**ANXA6 – Annexin in Macaca fascicularis [A0A2K5W626]**

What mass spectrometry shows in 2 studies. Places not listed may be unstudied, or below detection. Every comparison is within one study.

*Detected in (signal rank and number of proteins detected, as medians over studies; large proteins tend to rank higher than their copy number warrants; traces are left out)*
  spinal cord [no. 2000 of 5200 (1 study)]
  cerebral cortex [no. 2800 of 5300 (1 study)]

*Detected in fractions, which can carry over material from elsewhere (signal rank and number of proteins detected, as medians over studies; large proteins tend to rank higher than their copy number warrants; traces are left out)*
  cerebral cortex, synaptosomes [no. 270 of 7900 (1 study)]